Rattus norvegicus Celf4, CUGBP Elav-like family member 4

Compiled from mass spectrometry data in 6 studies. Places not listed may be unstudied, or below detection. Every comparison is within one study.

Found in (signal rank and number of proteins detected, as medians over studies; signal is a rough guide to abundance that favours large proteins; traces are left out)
- cerebellum molecular layer  #2400 of 5100 (1 study)
- frontal cortex  #3000 of 4800 (1 study)
- hippocampus  #4000 of 8500 (2 studies, 2400 to 5600)
- cortical neurons  #3200 of 4700 (1 study)
- INS-1E cells  #5300 of 10000 (1 study)

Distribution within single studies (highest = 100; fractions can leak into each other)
- fractions of INS-1E cells: nucleus 100, membranes 86, whole 48, cytoplasm 29

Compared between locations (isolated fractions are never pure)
- Rattus norvegicus INS-1E cells | cytoplasm vs total lysate | 2.1x lower (n=3)
- Rattus norvegicus INS-1E cells | nucleus vs total lysate | 1.9x higher (n=3)